SAOUHSC_02218 Conserved hypothetical phage protein in Staphylococcus aureus

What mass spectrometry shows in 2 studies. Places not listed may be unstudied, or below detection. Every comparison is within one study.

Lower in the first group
* pknB deletion vs wild type [Staphylococcus aureus cultures exposed to acidic DMEM]: quantified only in wild type (n=4)
* A549 cell infection environment vs TSB medium [ciprofloxacin-sensitive Staphylococcus aureus (strain NCTC 8325 background)]: 1.8× (n=3)
* ciprofloxacin-resistant vs ciprofloxacin-sensitive strain, both in TSB medium [ciprofloxacin-resistant Staphylococcus aureus (strain NCTC 8325 background) vs ciprofloxacin-sensitive Staphylococcus aureus (strain NCTC 8325 background)]: quantified only in Sen TSB (n=3)